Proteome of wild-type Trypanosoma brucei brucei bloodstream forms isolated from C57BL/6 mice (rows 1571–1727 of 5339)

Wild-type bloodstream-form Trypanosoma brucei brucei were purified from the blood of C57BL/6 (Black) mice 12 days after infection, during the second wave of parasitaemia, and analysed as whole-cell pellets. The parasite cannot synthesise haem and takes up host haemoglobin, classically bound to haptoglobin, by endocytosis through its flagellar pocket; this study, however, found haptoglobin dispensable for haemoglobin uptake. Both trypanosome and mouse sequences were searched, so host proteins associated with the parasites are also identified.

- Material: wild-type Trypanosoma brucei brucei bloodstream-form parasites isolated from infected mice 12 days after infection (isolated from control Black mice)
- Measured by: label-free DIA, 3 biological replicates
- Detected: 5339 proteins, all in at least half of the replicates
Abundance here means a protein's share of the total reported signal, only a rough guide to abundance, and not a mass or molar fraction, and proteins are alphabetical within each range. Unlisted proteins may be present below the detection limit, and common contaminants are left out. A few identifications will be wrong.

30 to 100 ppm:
- Carbonic anhydrase 2 (Ca2) [P00920] from Mus musculus
- Creatine kinase M-type (Ckm) [P07310] from Mus musculus
- Immunoglobulin heavy variable 1-77 (Ighv1-77) [A0A0B4J1M0] from Mus musculus
- Immunoglobulin heavy variable V9-2 (Ighv9-2) [A0A0B4J1J4] from Mus musculus
- Lysozyme C-2 (Lyz2) [P08905] from Mus musculus
- Mannose-binding protein C (Mbl2) [P41317] from Mus musculus
- Uncharacterized protein (Tb11.0350) from Trypanosoma brucei
- hypothetical protein, conserved (Tb11.v5.0183) [Tb11.v5.0183.1-p1]
- SET domain protein 1 (Tb11.v5.0422) [Tb11.v5.0422.1-p1]
- DNA-directed RNA polymerase, alpha subunit, putative (Tb11.v5.0480) [Tb11.v5.0480.1-p1]
- retrotransposon hot spot (RHS) protein, putative (Tb11.v5.0594) [Tb11.v5.0594.1-p1]
- Uncharacterized protein (Tb927.1.4340) from Trypanosoma brucei
- Protein arginine N-methyltransferase 1 catalytic subunit (Tb927.1.4690) from Trypanosoma brucei
- hypothetical protein, conserved (Tb927.10.10630) [Tb927.10.10630:mRNA-p1]
- ATP-binding cassette sub-family F member 1, putative (Tb927.10.10880) [Tb927.10.10880:mRNA-p1]
- hypothetical protein, conserved (Tb927.10.11140) [Tb927.10.11140:mRNA-p1]
- hypothetical protein, conserved (Tb927.10.11210) [Tb927.10.11210:mRNA-p1]
- hypothetical protein, conserved (Tb927.10.11600) [Tb927.10.11600:mRNA-p1]
- Axonemal inner arm dynein light chain, putative (Tb927.10.11800) [Tb927.10.11800:mRNA-p1]
- Nrap protein, putative (Tb927.10.13180) [Tb927.10.13180:mRNA-p1]
- DNA-directed RNA polymerase II/III subunit, putative (Tb927.10.13320) [Tb927.10.13320:mRNA-p1]
- hypothetical protein, conserved (Tb927.10.13450) [Tb927.10.13450:mRNA-p1]
- Zn-finger in Ran binding protein and others/FYVE zinc finger, putative (Tb927.10.13520) [Tb927.10.13520:mRNA-p1]
- ADP-ribosylation factor-like protein 2-binding protein, putative (Tb927.10.13650) [Tb927.10.13650:mRNA-p1]
- signal recognition particle protein, putative (Tb927.10.15520) [Tb927.10.15520:mRNA-p1]
- WD40 repeat-containing protein (Tb927.10.15740) [Tb927.10.15740:mRNA-p1]
- major vault protein, putative (Tb927.10.1990) [Tb927.10.1990:mRNA-p1]
- BolA-like protein, putative (Tb927.10.260) [Tb927.10.260:mRNA-p1]
- hypothetical protein, conserved (Tb927.10.2950) [Tb927.10.2950:mRNA-p1]
- GCN20-type ATP-binding cassette protein, putative (Tb927.10.3170) [Tb927.10.3170:mRNA-p1]
- RNA editing exonuclease 2 (Tb927.10.3570) [Tb927.10.3570:mRNA-p1]
- Nucleoporin NUP65 (Tb927.10.3810) [Tb927.10.3810:mRNA-p1]
- Kinetoplastid kinetochore protein 24 (Tb927.10.4200) [Tb927.10.4200:mRNA-p1]
- hypothetical protein, conserved (Tb927.10.4260) [Tb927.10.4260:mRNA-p1]
- coatomer subunit zeta, putative (Tb927.10.4270) [Tb927.10.4270:mRNA-p1]
- ER membrane protein complex subunit 3 (Tb927.10.4760) [Tb927.10.4760:mRNA-p1]
- Eukaryotic translation initiation factor 4E type 5 (Tb927.10.5020) [Tb927.10.5020:mRNA-p1]
- chaperone protein DnaJ, putative (Tb927.10.6610) [Tb927.10.6610:mRNA-p1]
- short-chain dehydrogenase, putative (Tb927.10.6870) [Tb927.10.6870:mRNA-p1]
- Nucleoporin NUP96 (Tb927.10.7060) [Tb927.10.7060:mRNA-p1]
- membrane-bound acid phosphatase 2 (Tb927.10.7140) [Tb927.10.7140:mRNA-p1]
- hypothetical protein, conserved (Tb927.10.7350) [Tb927.10.7350:mRNA-p1]
- Uncharacterized conserved protein (DUF2042), putative (Tb927.10.8080) [Tb927.10.8080:mRNA-p1]
- Nucleoporin NUP144 (Tb927.10.8170) [Tb927.10.8170:mRNA-p1]
- hypothetical protein, conserved (Tb927.10.9640) [Tb927.10.9640:mRNA-p1]
- hypothetical protein, conserved (Tb927.10.9970) [Tb927.10.9970:mRNA-p1]
- vacuolar sorting-associated protein-like, putative (Tb927.11.10010) [Tb927.11.10010:mRNA-p1]
- Basal body protein (Tb927.11.10660) [Tb927.11.10660:mRNA-p1]
- glucosidase II beta subunit-like protein, putative (Tb927.11.10700) [Tb927.11.10700:mRNA-p1]
- hypothetical protein, conserved (Tb927.11.11170) [Tb927.11.11170:mRNA-p1]
- splicing factor 3B subunit 1, putative (Tb927.11.11850) [Tb927.11.11850:mRNA-p1]
- cyclin 1 (Tb927.11.12610) [Tb927.11.12610:mRNA-p1]
- Bromodomain factor 5 (Tb927.11.13400) [Tb927.11.13400:mRNA-p1]
- small nuclear ribonucleoprotein Sm-G (Tb927.11.14310) [Tb927.11.14310:mRNA-p1]
- HECT-domain (ubiquitin-transferase), putative (Tb927.11.14330) [Tb927.11.14330:mRNA-p1]
- ADP-ribosylation factor GTPase activating protein 1, putative (Tb927.11.14460) [Tb927.11.14460:mRNA-p1]
- TLR4 regulator and MIR-interacting MSAP, putative (Tb927.11.15210) [Tb927.11.15210:mRNA-p1]
- AMP deaminase, putative (Tb927.11.15750) [Tb927.11.15750:mRNA-p1]
- Guanine nucleotide exchange factor in Golgi transport N-terminal/Sec7 domain containing protein, putative (Tb927.11.15970) [Tb927.11.15970:mRNA-p1]
- Tetratricopeptide-like helical domain containing protein (Tb927.11.16890) [Tb927.11.16890:mRNA-p1]
- choline kinase (Tb927.11.2090) [Tb927.11.2090:mRNA-p1]
- Tubulin cofactor C domain-containing protein 1 (Tb927.11.2440) [Tb927.11.2440:mRNA-p1]
- ubiquitin carboxyl-terminal hydrolase, putative (Tb927.11.250) [Tb927.11.250:mRNA-p1]
- dynein light chain 1, putative (Tb927.11.320) [Tb927.11.320:mRNA-p1]
- hypothetical protein, conserved (Tb927.11.3510) [Tb927.11.3510:mRNA-p1]
- PSP1 C-terminal conserved region, putative (Tb927.11.4180) [Tb927.11.4180:mRNA-p1]
- Protein of unknown function (DUF1014), putative (Tb927.11.4360) [Tb927.11.4360:mRNA-p1]
- Ras-related protein Rab5B (Tb927.11.4570) [Tb927.11.4570:mRNA-p1]
- hypothetical protein, conserved (Tb927.11.4810) [Tb927.11.4810:mRNA-p1]
- RNA-binding protein, putative (Tb927.11.530) [Tb927.11.530:mRNA-p1]
- replication factor C, subunit 1, putative (Tb927.11.5650) [Tb927.11.5650:mRNA-p1]
- hypothetical protein, conserved (Tb927.11.5950) [Tb927.11.5950:mRNA-p1]
- hypothetical protein, conserved (Tb927.11.6430) [Tb927.11.6430:mRNA-p1]
- prefoldin subunit, putative (Tb927.11.800) [Tb927.11.800:mRNA-p1]
- RAD50 DNA repair-like protein (Tb927.11.8210) [Tb927.11.8210:mRNA-p1]
- hypothetical protein, conserved (Tb927.11.8430) [Tb927.11.8430:mRNA-p1]
- DEAD-box ATP-dependent RNA helicase, mitochondrial (Tb927.11.8870) [Tb927.11.8870:mRNA-p1]
- hypothetical protein, conserved (Tb927.11.9760) [Tb927.11.9760:mRNA-p1]
- hypothetical protein, conserved (Tb927.2.2230) [Tb927.2.2230:mRNA-p1]
- Glycerophosphoryl diester phosphodiesterase family, putative (Tb927.2.2340) [Tb927.2.2340:mRNA-p1]
- signal recognition particle receptor beta subunit, putative (Tb927.2.4090) [Tb927.2.4090:mRNA-p1]
- Mitochondrial-processing peptidase subunit alpha (Tb927.2.4110) [Tb927.2.4110:mRNA-p1]
- Small nuclear ribonucleoprotein-associated protein B (snRNP-B) (Sm protein B) (Sm-B) (SmB), putative (Tb927.2.4540) [Tb927.2.4540:mRNA-p1]
- kinetoplastid-specific dual specificity phosphatase, putative (Tb927.2.4870) [Tb927.2.4870:mRNA-p1]
- DNA polymerase delta subunit 2, putative (Tb927.3.1130) [Tb927.3.1130:mRNA-p1]
- U3 small nucleolar RNA-associated protein 4, putative (Tb927.3.1350) [Tb927.3.1350:mRNA-p1]
- Xaa-Pro aminopeptidase, putative (Tb927.3.2090) [Tb927.3.2090:mRNA-p1]
- Microsomal signal peptidase 12 kDa subunit (SPC12), putative (Tb927.3.2420) [Tb927.3.2420:mRNA-p1]
- AGC essential kinase 1 (Tb927.3.2440) [Tb927.3.2440:mRNA-p1]
- Pumilio homology domain family member 8 (Tb927.3.2470) [Tb927.3.2470:mRNA-p1]
- MORN repeat, putative (Tb927.3.4270) [Tb927.3.4270:mRNA-p1]
- dihydrolipoamide dehydrogenase (Tb927.3.4390) [Tb927.3.4390:mRNA-p1]
- hypothetical protein, conserved (Tb927.3.5070) [Tb927.3.5070:mRNA-p1]
- DNA repair protein, putative (Tb927.3.5230) [Tb927.3.5230:mRNA-p1]
- paraflagellar rod protein (Tb927.3.5310) [Tb927.3.5310:mRNA-p1]
- tubulin gamma chain (Tb927.3.910) [Tb927.3.910:mRNA-p1]
- endosomal integral membrane protein, putative (Tb927.4.1090) [Tb927.4.1090:mRNA-p1]
- ZFP family member, putative (Tb927.4.1680) [Tb927.4.1680:mRNA-p1]
- hypothetical protein, conserved (Tb927.4.3370) [Tb927.4.3370:mRNA-p1]
- NLE (NUC135) domain/WD domain, G-beta repeat, putative (Tb927.4.3850) [Tb927.4.3850:mRNA-p1]
- adenylyl cyclase (Tb927.4.4470) [Tb927.4.4470:mRNA-p1]
- snoRNP protein GAR1, putative (Tb927.4.470) [Tb927.4.470:mRNA-p1]
- myosin heavy chain kinase A, putative (Tb927.4.4970) [Tb927.4.4970:mRNA-p1]
- Alpha/beta hydrolase family, putative (Tb927.4.600) [Tb927.4.600:mRNA-p1]
- Acidic leucine-rich nuclear phosphoprotein 32 family member (Tb927.5.1270) [Tb927.5.1270:mRNA-p1]
- hydrolase, alpha/beta fold family, putative (Tb927.5.2380) [Tb927.5.2380:mRNA-p1]
- otubain cysteine peptidase, Clan CA, family C65, putative (Tb927.5.2700) [Tb927.5.2700:mRNA-p1]
- zinc finger protein ZPR1 (Tb927.5.2720) [Tb927.5.2720:mRNA-p1]
- acidic phosphatase, putative (Tb927.5.610) [Tb927.5.610:mRNA-p1]
- translation initiation factor EIF-2b alpha subunit, putative (Tb927.6.1280) [Tb927.6.1280:mRNA-p1]
- WD40 repeat-containing protein (Tb927.6.1480) [Tb927.6.1480:mRNA-p1]
- N-acetyltransferase B complex (NatB) non catalytic subunit, putative (Tb927.6.1950) [Tb927.6.1950:mRNA-p1]
- cell division cycle protein 16 homolog, putative (Tb927.6.2150) [Tb927.6.2150:mRNA-p1]
- hypothetical protein, conserved (Tb927.6.2260) [Tb927.6.2260:mRNA-p1]
- Ras- related protein Rab-26 (Rab26), putative, small GTP-binding protein Rab28, putative (Tb927.6.3040) [Tb927.6.3040:mRNA-p1]
- paraflagellar rod component, putative (Tb927.6.3670) [Tb927.6.3670:mRNA-p1]
- Tumour suppressor, Mitostatin, putative (Tb927.6.4520) [Tb927.6.4520:mRNA-p1]
- serine/arginine-rich protein specific kinase SRPK, putative (Tb927.6.4970) [Tb927.6.4970:mRNA-p1]
- mitochondrial ATP synthase delta chain (Tb927.6.4990) [Tb927.6.4990:mRNA-p1]
- hypothetical protein (Tb927.6.815) [Tb927.6.815:mRNA-p1]
- ISWI complex protein (Tb927.7.1060) [Tb927.7.1060:mRNA-p1]
- pyridoxal phosphate containing glycine decarboxylase, putative (Tb927.7.1910) [Tb927.7.1910:mRNA-p1]
- calcium/calmodulin-dependent protein kinase, putative (Tb927.7.2750) [Tb927.7.2750:mRNA-p1]
- cyclophilin-type peptidyl-prolyl cis-trans isomerase, putative (Tb927.7.280) [Tb927.7.280:mRNA-p1]
- ATPase family associated with various cellular activities (AAA), putative (Tb927.7.2950) [Tb927.7.2950:mRNA-p1]
- Cytoskeleton-associated protein 27 kDa (Tb927.7.3440) [Tb927.7.3440:mRNA-p1]
- cold shock domain-containing protein 3, putative (Tb927.7.3810) [Tb927.7.3810:mRNA-p1]
- hypothetical protein, conserved (Tb927.7.3920) [Tb927.7.3920:mRNA-p1]
- Enriched in surface-labeled proteome protein 13 (Tb927.7.4260) [Tb927.7.4260:mRNA-p1]
- glucosamine-fructose-6-phosphate aminotransferase, putative (Tb927.7.5560) [Tb927.7.5560:mRNA-p1]
- cell cycle associated protein MOB1-A (Tb927.7.5570) [Tb927.7.5570:mRNA-p1]
- hypothetical protein, conserved (Tb927.7.6180) [Tb927.7.6180:mRNA-p1]
- hypothetical protein, conserved (Tb927.7.6610) [Tb927.7.6610:mRNA-p1]
- Basal body protein (Tb927.7.7400) [Tb927.7.7400:mRNA-p1]
- dynein arm light chain, axonemal, putative (Tb927.7.820) [Tb927.7.820:mRNA-p1]
- hypothetical protein, conserved (Tb927.7.900) [Tb927.7.900:mRNA-p1]
- endosomal integral membrane protein, putative (Tb927.8.1940) [Tb927.8.1940:mRNA-p1]
- Beta propeller protein 1 (Tb927.8.1980) [Tb927.8.1980:mRNA-p1]
- hypothetical protein, conserved (Tb927.8.6270) [Tb927.8.6270:mRNA-p1]
- transport protein particle (TRAPP) component, putative (Tb927.8.6900) [Tb927.8.6900:mRNA-p1]
- cyclophilin, putative (Tb927.8.6910) [Tb927.8.6910:mRNA-p1]
- hypothetical protein, conserved (Tb927.8.7040) [Tb927.8.7040:mRNA-p1]
- hypothetical protein, conserved (Tb927.8.8000) [Tb927.8.8000:mRNA-p1]
- RNA-editing substrate binding complex protein RESC11A (Tb927.8.8180) [Tb927.8.8180:mRNA-p1]
- structural maintenance of chromosome 1, putative (Tb927.9.11850) [Tb927.9.11850:mRNA-p1]
- cystathione gamma lyase, putative (Tb927.9.12320) [Tb927.9.12320:mRNA-p1]
- helicase, putative (Tb927.9.13610) [Tb927.9.13610:mRNA-p1]
- ubiquitin carboxyl-terminal hydrolase, putative (Tb927.9.14470) [Tb927.9.14470:mRNA-p1]
- hypothetical protein, conserved (Tb927.9.1520) [Tb927.9.1520:mRNA-p1]
- hypothetical protein, conserved (Tb927.9.1600) [Tb927.9.1600:mRNA-p1]
- Lys-63-specific deubiquitinase BRCC36, putative (Tb927.9.1680) [Tb927.9.1680:mRNA-p1]
- nucleolar protein (Tb927.9.2490) [Tb927.9.2490:mRNA-p1]
- U3 small nucleolar RNA-associated protein 10, putative (Tb927.9.2900) [Tb927.9.2900:mRNA-p1]
- GTPase activating protein, putative (Tb927.9.4370) [Tb927.9.4370:mRNA-p1]
- solanesyl-diphosphate synthase, putative (Tb927.9.5890) [Tb927.9.5890:mRNA-p1]
- calmodulin, putative (Tb927.9.6130) [Tb927.9.6130:mRNA-p1]
- hypothetical protein, conserved (Tb927.9.8820) [Tb927.9.8820:mRNA-p1]